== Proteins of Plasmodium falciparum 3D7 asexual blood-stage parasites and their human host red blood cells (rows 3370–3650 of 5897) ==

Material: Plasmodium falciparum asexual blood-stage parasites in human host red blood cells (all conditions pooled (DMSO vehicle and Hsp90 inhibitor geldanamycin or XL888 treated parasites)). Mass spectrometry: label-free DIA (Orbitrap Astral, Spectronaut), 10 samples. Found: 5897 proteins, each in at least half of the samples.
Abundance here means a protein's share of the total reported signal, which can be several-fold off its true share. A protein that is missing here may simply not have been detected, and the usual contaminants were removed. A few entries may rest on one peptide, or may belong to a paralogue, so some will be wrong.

rank,gene,name,organism,share (ppm),seen_in
3370,PF3D7_1211600,"Lysine-specific histone demethylase 1, putative",Plasmodium falciparum,36,10/10
3371,SEC22A,Vesicle-trafficking protein SEC22a,Homo sapiens,36,9/10
3372,PF3D7_0814300,"AAA family ATPase, putative",Plasmodium falciparum,36,10/10
3373,PPP1CA,Serine/threonine-protein phosphatase PP1-alpha catalytic subunit,Homo sapiens,36,10/10
3374,DERL1,Derlin-1,Homo sapiens,36,10/10
3375,PF3D7_0425900,Rifin,Plasmodium falciparum,35,10/10
3376,PF3D7_1302700,RNA helicase,Plasmodium falciparum,35,10/10
3377,ROPE,Repetitive organellar protein,Plasmodium falciparum,35,10/10
3378,PF3D7_1231600,RNA helicase,Plasmodium falciparum,35,10/10
3379,SET1,Putative histone-lysine N-methyltransferase 1,Plasmodium falciparum,35,10/10
3380,PF3D7_0703100,"Cytosolic iron-sulfur assembly component 2, putative",Plasmodium falciparum,35,10/10
3381,RAB6D,Ras-related protein Rab-6D,Homo sapiens,35,10/10
3382,MAP2K2,Dual specificity mitogen-activated protein kinase kinase 2,Homo sapiens,35,10/10
3383,ATP5MF,"ATP synthase F(0) complex subunit f, mitochondrial",Homo sapiens,35,10/10
3384,PF3D7_0416500,Repressor of RNA polymerase III transcription MAF1,Plasmodium falciparum,35,10/10
3385,PGAM1,Phosphoglycerate mutase 1,Homo sapiens,35,10/10
3386,KIF5B,Kinesin-1 heavy chain,Homo sapiens,35,10/10
3387,GNA14,Guanine nucleotide-binding protein subunit alpha-14,Homo sapiens,35,10/10
3388,PF3D7_0303800,RBR-type E3 ubiquitin transferase,Plasmodium falciparum,35,10/10
3389,GOT1,"Aspartate aminotransferase, cytoplasmic",Homo sapiens,35,10/10
3390,ANXA11,Annexin A11,Homo sapiens,35,10/10
3391,WARS1,"Tryptophan--tRNA ligase, cytoplasmic",Homo sapiens,35,10/10
3392,ENOSF1,Mitochondrial enolase superfamily member 1,Homo sapiens,35,10/10
3393,PF3D7_0726600,Uncharacterized protein,Plasmodium falciparum,35,10/10
3394,PF3D7_1368700,"Mitochondrial carrier protein, putative",Plasmodium falciparum,35,10/10
3395,PF3D7_1464200,"Zinc finger protein, putative",Plasmodium falciparum,35,10/10
3396,HNRNPA3,Heterogeneous nuclear ribonucleoprotein A3,Homo sapiens,35,10/10
3397,CUL4A,Cullin-4A,Homo sapiens,35,10/10
3398,PF3D7_0805700,"Serine/threonine protein kinase, FIKK family",Plasmodium falciparum,35,10/10
3399,INPP5D,"Phosphatidylinositol 3,4,5-trisphosphate 5-phosphatase 1",Homo sapiens,35,10/10
3400,TMX4,Thioredoxin-related transmembrane protein 4,Homo sapiens,35,10/10
3401,PF3D7_1012200,Rhoptry associated adhesin,Plasmodium falciparum,35,9/10
3402,PF3D7_1440200,"Stromal-processing peptidase, putative",Plasmodium falciparum,35,10/10
3403,H2AZ1/H2AZ2,Histone H2A.Z,Homo sapiens,35,10/10
3404,PF3D7_0321400,"Protein kinase, putative",Plasmodium falciparum,35,10/10
3405,PF3D7_1242600,Protein farnesyltransferase/geranylgeranyltransferase type-1 subunit alpha,Plasmodium falciparum,35,10/10
3406,PF3D7_0203200,Uncharacterized protein,Plasmodium falciparum,35,10/10
3407,BST1,ADP-ribosyl cyclase/cyclic ADP-ribose hydrolase 2,Homo sapiens,35,10/10
3408,PF3D7_1448500,DNA (cytosine-5)-methyltransferase 1 replication foci domain-containing protein,Plasmodium falciparum,35,10/10
3409,PF3D7_0223100,Rifin,Plasmodium falciparum,35,10/10
3410,PF3D7_1470300,Uncharacterized protein,Plasmodium falciparum,35,10/10
3411,PF3D7_1458700,"Exonuclease V, mitochondrial, putative",Plasmodium falciparum,35,10/10
3412,ERGIC1,Endoplasmic reticulum-Golgi intermediate compartment protein 1,Homo sapiens,35,10/10
3413,PF3D7_0408900.2,tRNA N6-adenosine threonylcarbamoyltransferase,Plasmodium falciparum,35,10/10
3414,LIN7C,Protein lin-7 homolog C,Homo sapiens,35,10/10
3415,PWP1,Periodic tryptophan protein 1 homolog,Homo sapiens,35,10/10
3416,PF3D7_0723300,Uncharacterized protein,Plasmodium falciparum,35,10/10
3417,PF3D7_0528700,Peptidyl-prolyl cis-trans isomerase,Plasmodium falciparum,35,10/10
3418,RGPD8/RGPD5,RANBP2-like and GRIP domain-containing protein 8,Homo sapiens,35,8/10
3419,NAGK,N-acetyl-D-glucosamine kinase,Homo sapiens,35,10/10
3420,SFT2D2,Vesicle transport protein SFT2B,Homo sapiens,35,10/10
3421,PF3D7_0203400,Microtubule-associated protein Jupiter,Plasmodium falciparum,35,10/10
3422,PF3D7_0627100,"Ankyrin-repeat protein, putative",Plasmodium falciparum,35,10/10
3423,OSBP2,Oxysterol-binding protein 2,Homo sapiens,35,10/10
3424,PF3D7_0220300,Variable surface protein,Plasmodium falciparum,35,10/10
3425,PF3D7_0215400,WD repeat-containing protein,Plasmodium falciparum,35,10/10
3426,MARCHF8,E3 ubiquitin-protein ligase MARCHF8,Homo sapiens,35,10/10
3427,RPLP1,Large ribosomal subunit protein P1,Homo sapiens,35,10/10
3428,NACA,"Nascent polypeptide-associated complex subunit alpha, muscle-specific form",Homo sapiens,35,10/10
3429,ABHD16A,Phosphatidylserine lipase ABHD16A,Homo sapiens,34,10/10
3430,DCTN1,Dynactin subunit 1,Homo sapiens,34,10/10
3431,PF3D7_0216600,MtN3-like protein,Plasmodium falciparum,34,10/10
3432,RDH11,Retinol dehydrogenase 11,Homo sapiens,34,10/10
3433,PF3D7_1313000,"Ubiquitin-like protein nedd8 homologue, putative",Plasmodium falciparum,34,10/10
3434,PF3D7_1014100,Merozoite surface protein MSA180,Plasmodium falciparum,34,10/10
3435,PF3D7_0520500,"Phosphomethylpyrimidine kinase, putative",Plasmodium falciparum,34,9/10
3436,PF3D7_1420300,DNL-type zinc finger protein,Plasmodium falciparum,34,10/10
3437,NF2,Merlin,Homo sapiens,34,10/10
3438,PF3D7_1404000,"DNA-directed RNA polymerase II subunit RPB4, putative",Plasmodium falciparum,34,10/10
3439,PF3D7_0321600,RNA helicase,Plasmodium falciparum,34,10/10
3440,PF3D7_0826300,"SPRY domain, putative",Plasmodium falciparum,34,10/10
3441,PF3D7_0935200,"Vacuolar protein sorting-associated protein 33, putative",Plasmodium falciparum,34,10/10
3442,NUBP1,Cytosolic Fe-S cluster assembly factor NUBP1,Homo sapiens,34,10/10
3443,ABCF1,ATP-binding cassette sub-family F member 1,Homo sapiens,34,10/10
3444,PFE0100w,RING finger protein PFE0100w,Plasmodium falciparum,34,10/10
3445,AAT1,Putative amino acid transporter AAT1,Plasmodium falciparum,34,10/10
3446,PF3D7_0911800,Uncharacterized protein,Plasmodium falciparum,34,10/10
3447,PF3D7_1414900,"ATP-dependent protease, putative",Plasmodium falciparum,34,10/10
3448,PF3D7_1320500,"SNARE protein, putative",Plasmodium falciparum,34,10/10
3449,PPCDC,Phosphopantothenoylcysteine decarboxylase,Homo sapiens,34,10/10
3450,PF3D7_1135000.1,PQ-loop repeat-containing protein,Plasmodium falciparum,34,10/10
3451,PF3D7_1200800,non-specific serine/threonine protein kinase,Plasmodium falciparum,34,10/10
3452,LNPEP,Leucyl-cystinyl aminopeptidase,Homo sapiens,34,10/10
3453,PF3D7_1122000,Heptatricopeptide repeat-containing protein,Plasmodium falciparum,34,8/10
3454,PF3D7_1448400,"Ubiquitin-protein ligase, putative",Plasmodium falciparum,34,10/10
3455,PF3D7_1126100,"Autophagy-related protein 7, putative",Plasmodium falciparum,34,10/10
3456,PROS1,Vitamin K-dependent protein S,Homo sapiens,34,8/10
3457,HYOU1,Hypoxia up-regulated protein 1,Homo sapiens,34,10/10
3458,PF3D7_1242000,Sulfhydryl oxidase,Plasmodium falciparum,34,10/10
3459,UBL4A,Ubiquitin-like protein 4A,Homo sapiens,34,10/10
3460,QARS1,Glutamine--tRNA ligase,Homo sapiens,34,10/10
3461,PF3D7_0414300,ER membrane protein complex subunit 6,Plasmodium falciparum,34,10/10
3462,PF3D7_1241500,Uncharacterized protein,Plasmodium falciparum,34,10/10
3463,PF3D7_1303300,CCZ1/INTU/HSP4 first Longin domain-containing protein,Plasmodium falciparum,34,10/10
3464,PF12,Merozoite surface protein P12,Plasmodium falciparum,34,10/10
3465,PF3D7_1428900,Protein kinase domain-containing protein,Plasmodium falciparum,34,10/10
3466,PF3D7_1025800,Uncharacterized protein,Plasmodium falciparum,34,10/10
3467,SLC19A1,Reduced folate transporter,Homo sapiens,34,10/10
3468,PF3D7_1117500,Tyrosine--tRNA ligase,Plasmodium falciparum,34,10/10
3469,RAB2B,Ras-related protein Rab-2B,Homo sapiens,34,10/10
3470,ATP6V1H,V-type proton ATPase subunit H,Homo sapiens,34,10/10
3471,CYBB,NADPH oxidase 2,Homo sapiens,34,10/10
3472,LYN,Tyrosine-protein kinase Lyn,Homo sapiens,34,10/10
3473,VDAC1,Non-selective voltage-gated ion channel VDAC1,Homo sapiens,34,6/10
3474,PF3D7_1364000,Swt1-like HEPN domain-containing protein,Plasmodium falciparum,34,10/10
3475,ENO2,Gamma-enolase,Homo sapiens,34,10/10
3476,CEACAM8,Cell adhesion molecule CEACAM8,Homo sapiens,33,10/10
3477,BPI,Bactericidal permeability-increasing protein,Homo sapiens,33,10/10
3478,PF3D7_1363100,Uncharacterized protein,Plasmodium falciparum,33,10/10
3479,MDH2,"Malate dehydrogenase, mitochondrial",Homo sapiens,33,10/10
3480,PTER,N-acetyltaurine hydrolase,Homo sapiens,33,10/10
3481,ATP1B2,Sodium/potassium-transporting ATPase subunit beta-2,Homo sapiens,33,10/10
3482,SURF4,Surfeit locus protein 4,Homo sapiens,33,10/10
3483,LPCAT3,Lysophospholipid acyltransferase 5,Homo sapiens,33,10/10
3484,PIP4P1,"Type 1 phosphatidylinositol 4,5-bisphosphate 4-phosphatase",Homo sapiens,33,10/10
3485,PF45/48,Gametocyte surface protein P45/48,Plasmodium falciparum,33,10/10
3486,PF3D7_0509300,Small acidic protein-like domain-containing protein,Plasmodium falciparum,33,10/10
3487,PF3D7_1031800,F-box protein,Plasmodium falciparum,33,10/10
3488,PF3D7_1331200,Uncharacterized protein,Plasmodium falciparum,33,10/10
3489,CD38,ADP-ribosyl cyclase/cyclic ADP-ribose hydrolase 1,Homo sapiens,33,10/10
3490,PF3D7_0831000,Plasmodium RESA N-terminal domain-containing protein,Plasmodium falciparum,33,10/10
3491,PF3D7_1366000,Uncharacterized protein,Plasmodium falciparum,33,9/10
3492,PF3D7_1216500,Male development gene 1,Plasmodium falciparum,33,9/10
3493,COMT,Catechol O-methyltransferase,Homo sapiens,33,10/10
3494,PF3D7_0809200,histone acetyltransferase,Plasmodium falciparum,33,10/10
3495,PF3D7_0906300,"Maf-like protein, putative",Plasmodium falciparum,33,10/10
3496,PRR5,Proline-rich protein 5,Homo sapiens,33,10/10
3497,HVCN1,Voltage-gated hydrogen channel 1,Homo sapiens,33,10/10
3498,PF3D7_0212400,MMS19 nucleotide excision repair protein,Plasmodium falciparum,33,10/10
3499,PF3D7_1309300,"U4/U6 small nuclear ribonucleoprotein PRP3, putative",Plasmodium falciparum,33,10/10
3500,SYNGR2,Synaptogyrin-2,Homo sapiens,33,10/10
3501,PF3D7_0215600,Uncharacterized protein,Plasmodium falciparum,33,10/10
3502,PF3D7_0319300,E2 ubiquitin-conjugating enzyme,Plasmodium falciparum,33,10/10
3503,PF3D7_1454000,"RNA-binding protein, putative",Plasmodium falciparum,33,10/10
3504,PF3D7_1317600,Ubiquitin-like domain-containing protein,Plasmodium falciparum,33,10/10
3505,NPL,N-acetylneuraminate lyase,Homo sapiens,33,10/10
3506,ISG20,Interferon-stimulated gene 20 kDa protein,Homo sapiens,33,10/10
3507,PF3D7_1430400,Autophagy protein 5,Plasmodium falciparum,33,10/10
3508,FAF1,FAS-associated factor 1,Homo sapiens,33,10/10
3509,TMEM237,Transmembrane protein 237,Homo sapiens,33,10/10
3510,PF3D7_0704100,Basal complex transmembrane protein 2,Plasmodium falciparum,33,10/10
3511,VASP,Vasodilator-stimulated phosphoprotein,Homo sapiens,33,10/10
3512,PF3D7_1304000,Condensin complex subunit 2,Plasmodium falciparum,33,10/10
3513,PF3D7_1402200,"Cytochrome c oxidase subunit ApiCOX19, putative",Plasmodium falciparum,33,10/10
3514,GNA13,Guanine nucleotide-binding protein subunit alpha-13,Homo sapiens,33,10/10
3515,PF3D7_0525000,"Zinc finger protein, putative",Plasmodium falciparum,33,10/10
3516,NPM1,Nucleophosmin,Homo sapiens,33,10/10
3517,PF3D7_1125600,Uncharacterized protein,Plasmodium falciparum,33,10/10
3518,IER3IP1,Immediate early response 3-interacting protein 1,Homo sapiens,33,10/10
3519,PF3D7_1141600,Dolichol-phosphate mannosyltransferase subunit 1,Plasmodium falciparum,33,10/10
3520,PLA2G4A,Cytosolic phospholipase A2,Homo sapiens,33,10/10
3521,ALOX5AP,Arachidonate 5-lipoxygenase-activating protein,Homo sapiens,33,10/10
3522,TSNAX,Translin-associated protein X,Homo sapiens,33,10/10
3523,GLUD1,"Glutamate dehydrogenase 1, mitochondrial",Homo sapiens,33,10/10
3524,PF3D7_0924400,Uncharacterized protein,Plasmodium falciparum,33,10/10
3525,EPHB4,Ephrin type-B receptor 4,Homo sapiens,32,10/10
3526,PITPNB,Phosphatidylinositol transfer protein beta isoform,Homo sapiens,32,10/10
3527,CLIC2,Chloride intracellular channel protein 2,Homo sapiens,32,10/10
3528,PF3D7_1332700,"ATP-dependent RNA helicase DBP8, putative",Plasmodium falciparum,32,10/10
3529,PF3D7_1147500,Protein farnesyltransferase subunit beta,Plasmodium falciparum,32,10/10
3530,IspF,"2-C-methyl-D-erythritol 2,4-cyclodiphosphate synthase, apicoplast",Plasmodium falciparum,32,10/10
3531,STK24,Serine/threonine-protein kinase 24,Homo sapiens,32,10/10
3532,RAC2,Ras-related C3 botulinum toxin substrate 2,Homo sapiens,32,10/10
3533,TMEM9B,Transmembrane protein 9B,Homo sapiens,32,9/10
3534,TBC1D16,TBC1 domain family member 16,Homo sapiens,32,9/10
3535,CCNY,Cyclin-Y,Homo sapiens,32,10/10
3536,GNB4,Guanine nucleotide-binding protein subunit beta-4,Homo sapiens,32,10/10
3537,PF3D7_0107200,poly(A)-specific ribonuclease,Plasmodium falciparum,32,10/10
3538,PF3D7_0510700,Uncharacterized protein,Plasmodium falciparum,32,9/10
3539,PF3D7_1470400,Mitochondrial pyruvate carrier,Plasmodium falciparum,32,10/10
3540,PRDX4,Peroxiredoxin-4,Homo sapiens,32,10/10
3541,SLC43A2,Large neutral amino acids transporter small subunit 4,Homo sapiens,32,10/10
3542,PF3D7_0719400,Liver specific protein 1,Plasmodium falciparum,32,10/10
3543,PF3D7_1127300,tRNA (guanine-N(7)-)-methyltransferase,Plasmodium falciparum,32,10/10
3544,PF3D7_0804400,"Methionine aminopeptidase 1c, putative",Plasmodium falciparum,32,10/10
3545,LCMT1,Leucine carboxyl methyltransferase 1,Homo sapiens,32,10/10
3546,PF3D7_1215100,"SUN domain-containing protein, putative",Plasmodium falciparum,32,10/10
3547,RPLP2,Large ribosomal subunit protein P2,Homo sapiens,32,10/10
3548,HM13,Signal peptide peptidase,Homo sapiens,32,8/10
3549,PF3D7_0105600,Uncharacterized protein,Plasmodium falciparum,32,10/10
3550,PCBD2,Pterin-4-alpha-carbinolamine dehydratase 2,Homo sapiens,32,10/10
3551,PF3D7_1363700,indole-3-glycerol-phosphate synthase,Plasmodium falciparum,32,10/10
3552,PF3D7_1440500,"Allantoicase, putative",Plasmodium falciparum,32,10/10
3553,FIS1,Mitochondrial fission 1 protein,Homo sapiens,32,10/10
3554,PF3D7_0317400,"DNA replication complex GINS protein, putative",Plasmodium falciparum,32,10/10
3555,PF3D7_0622400,Uncharacterized protein,Plasmodium falciparum,32,10/10
3556,WIPI1,WD repeat domain phosphoinositide-interacting protein 1,Homo sapiens,32,10/10
3557,PF3D7_1429100,"Apicoplast ribosomal protein L15, putative",Plasmodium falciparum,32,10/10
3558,HDHD2,Haloacid dehalogenase-like hydrolase domain-containing protein 2,Homo sapiens,32,10/10
3559,PF3D7_1001300,Plasmodium RESA N-terminal domain-containing protein,Plasmodium falciparum,32,7/10
3560,ARPC3,Actin-related protein 2/3 complex subunit 3,Homo sapiens,32,10/10
3561,MPP7,MAGUK p55 subfamily member 7,Homo sapiens,32,10/10
3562,SPCS1,Signal peptidase complex subunit 1,Homo sapiens,32,10/10
3563,PF3D7_0616600,Homeobox-containing protein,Plasmodium falciparum,32,10/10
3564,RABIF,Guanine nucleotide exchange factor MSS4,Homo sapiens,32,10/10
3565,SYNE1,Nesprin-1,Homo sapiens,32,10/10
3566,PF3D7_0622600,"Cytochrome b-c1 complex subunit 9, putative",Plasmodium falciparum,32,10/10
3567,PF3D7_0927100,Plasmodium RESA N-terminal domain-containing protein,Plasmodium falciparum,32,10/10
3568,PF3D7_1007600,Uncharacterized protein,Plasmodium falciparum,32,10/10
3569,PF3D7_1405500,"COBW domain-containing protein 1, putative",Plasmodium falciparum,32,10/10
3570,PF3D7_0105300,Cyclase-associated protein,Plasmodium falciparum,32,10/10
3571,PF3D7_1022900,"CDGSH iron-sulfur domain-containing protein, putative",Plasmodium falciparum,32,10/10
3572,PF3D7_1003100,Uncharacterized protein,Plasmodium falciparum,32,10/10
3573,ACTR3,Actin-related protein 3,Homo sapiens,32,10/10
3574,PLAA,Phospholipase A-2-activating protein,Homo sapiens,32,10/10
3575,TTPAL,Alpha-tocopherol transfer protein-like,Homo sapiens,32,10/10
3576,RSU1,Ras suppressor protein 1,Homo sapiens,32,10/10
3577,DXR,"1-deoxy-D-xylulose 5-phosphate reductoisomerase, apicoplastic",Plasmodium falciparum,32,10/10
3578,DNASE1L1,Deoxyribonuclease-1-like 1,Homo sapiens,31,10/10
3579,PF3D7_1372000,Plasmodium RESA N-terminal domain-containing protein,Plasmodium falciparum,31,10/10
3580,PF3D7_0828800,GPI-anchored micronemal antigen,Plasmodium falciparum,31,10/10
3581,PF3D7_1319100,"Ubiquitin carboxyl-terminal hydrolase MINDY, putative",Plasmodium falciparum,31,10/10
3582,XRCC6,X-ray repair cross-complementing protein 6,Homo sapiens,31,10/10
3583,PRG3,Proteoglycan 3,Homo sapiens,31,10/10
3584,PF3D7_1228400,Uncharacterized protein,Plasmodium falciparum,31,10/10
3585,EMD,Emerin,Homo sapiens,31,10/10
3586,DSP,Desmoplakin,Homo sapiens,31,10/10
3587,TOR1AIP1,Torsin-1A-interacting protein 1,Homo sapiens,31,10/10
3588,PF3D7_1001800,Plasmodium RESA N-terminal domain-containing protein,Plasmodium falciparum,31,10/10
3589,PF3D7_1325600,Mitochondrial fission 1 protein,Plasmodium falciparum,31,10/10
3590,TMED4,Transmembrane emp24 domain-containing protein 4,Homo sapiens,31,10/10
3591,RIDA,2-iminobutanoate/2-iminopropanoate deaminase,Homo sapiens,31,8/10
3592,IFI16,Gamma-interferon-inducible protein 16,Homo sapiens,31,10/10
3593,PF3D7_0204900,"2-methoxy-6-polyprenyl-1,4-benzoquinol methylase, mitochondrial",Plasmodium falciparum,31,10/10
3594,PF3D7_0929900,Uncharacterized protein,Plasmodium falciparum,31,10/10
3595,SYNCRIP,Heterogeneous nuclear ribonucleoprotein Q,Homo sapiens,31,10/10
3596,SSB,Lupus La protein,Homo sapiens,31,10/10
3597,PF3D7_0410400,Exosome complex component RRP4,Plasmodium falciparum,31,10/10
3598,PF3D7_1475200,Helicase-associated domain-containing protein,Plasmodium falciparum,31,10/10
3599,STUB1,E3 ubiquitin-protein ligase CHIP,Homo sapiens,31,10/10
3600,ATP1B1,Sodium/potassium-transporting ATPase subunit beta-1,Homo sapiens,31,10/10
3601,OPTN,Optineurin,Homo sapiens,31,10/10
3602,PF3D7_0724800,"Kelch domain-containing protein, putative",Plasmodium falciparum,31,8/10
3603,ATL2,Atlastin-2,Homo sapiens,31,10/10
3604,PF3D7_0423200,"BSD-domain protein, putative",Plasmodium falciparum,31,10/10
3605,PF3D7_1007200,"Rho GTPase-activating protein, putative",Plasmodium falciparum,31,10/10
3606,PF3D7_0301800,Plasmodium RESA N-terminal domain-containing protein,Plasmodium falciparum,31,10/10
3607,PF3D7_1234600,"Protein TOC75, putative",Plasmodium falciparum,31,10/10
3608,PF3D7_0725100,Uncharacterized protein,Plasmodium falciparum,31,10/10
3609,PF3D7_1032700,Uncharacterized protein,Plasmodium falciparum,31,10/10
3610,PF3D7_0418100,"Protein SOC1, putative",Plasmodium falciparum,31,10/10
3611,PF3D7_1357600,Uncharacterized protein,Plasmodium falciparum,31,9/10
3612,PF3D7_1134600,"Zinc finger protein, putative",Plasmodium falciparum,31,10/10
3613,PF3D7_1034800,Uncharacterized protein,Plasmodium falciparum,31,10/10
3614,PF3D7_1406800,Glideosome associated protein with multiple membrane spans 3,Plasmodium falciparum,31,10/10
3615,SAA4,Serum amyloid A-4 protein,Homo sapiens,31,7/10
3616,PKN1,Serine/threonine-protein kinase N1,Homo sapiens,31,10/10
3617,PF3D7_1225300,PIN domain-containing protein,Plasmodium falciparum,31,10/10
3618,PF3D7_1468500.1,Derlin,Plasmodium falciparum,31,9/10
3619,PF3D7_0322100,mRNA 5'-phosphatase,Plasmodium falciparum,31,10/10
3620,PF3D7_0926500,"Tetratricopeptide repeat protein, putative",Plasmodium falciparum,31,10/10
3621,PF3D7_1322800,Uncharacterized protein,Plasmodium falciparum,31,9/10
3622,PF3D7_0925600,Protein yippee-like,Plasmodium falciparum,31,10/10
3623,DYSF,Dysferlin,Homo sapiens,31,10/10
3624,PF3D7_0318600,"Cleavage and polyadenylation specificity factor, putative",Plasmodium falciparum,31,10/10
3625,PF3D7_0934300,"ATP synthase-associated protein, putative",Plasmodium falciparum,31,10/10
3626,PF3D7_1231900,"WD repeat-containing protein, putative",Plasmodium falciparum,31,10/10
3627,PF3D7_1110100,C2 domain-containing protein,Plasmodium falciparum,31,10/10
3628,PF3D7_1450700,CWF21 domain-containing protein,Plasmodium falciparum,31,10/10
3629,PF3D7_1324300,Uncharacterized protein,Plasmodium falciparum,31,10/10
3630,WDR45,WD repeat domain phosphoinositide-interacting protein 4,Homo sapiens,31,10/10
3631,SYPL1,Synaptophysin-like protein 1,Homo sapiens,31,8/10
3632,SPRYD7,SPRY domain-containing protein 7,Homo sapiens,30,10/10
3633,PF3D7_1450900,acetyl-CoA C-acetyltransferase,Plasmodium falciparum,30,10/10
3634,PF3D7_0529900,"RING zinc finger protein, putative",Plasmodium falciparum,30,10/10
3635,PF3D7_1439100,"DEAD/DEAH box helicase, putative",Plasmodium falciparum,30,10/10
3636,MAGEA1,Melanoma-associated antigen 1,Homo sapiens,30,8/10
3637,PF3D7_0525700,Uncharacterized protein,Plasmodium falciparum,30,10/10
3638,PF3D7_0513100,Apicomplexan specific coiled coil protein,Plasmodium falciparum,30,10/10
3639,PF3D7_1251200,Coronin,Plasmodium falciparum,30,10/10
3640,PF3D7_1343500,Uncharacterized protein,Plasmodium falciparum,30,10/10
3641,ARRB2,Beta-arrestin-2,Homo sapiens,30,10/10
3642,RAB4B,Ras-related protein Rab-4B,Homo sapiens,30,10/10
3643,PF3D7_1470100,PI3K/PI4K catalytic domain-containing protein,Plasmodium falciparum,30,10/10
3644,PF3D7_0208600,Ribosome-recycling factor,Plasmodium falciparum,30,10/10
3645,PF3D7_0906200,Uncharacterized protein,Plasmodium falciparum,30,10/10
3646,CYCS,Cytochrome c,Homo sapiens,30,10/10
3647,GTPBP1,GTP-binding protein 1,Homo sapiens,30,10/10
3648,PF3D7_1403600,Selenoprotein,Plasmodium falciparum,30,10/10
3649,PF3D7_0416000,"RNA-binding protein, putative",Plasmodium falciparum,30,10/10
3650,PF3D7_1031300,DNA endonuclease activator Ctp1 C-terminal domain-containing protein,Plasmodium falciparum,30,10/10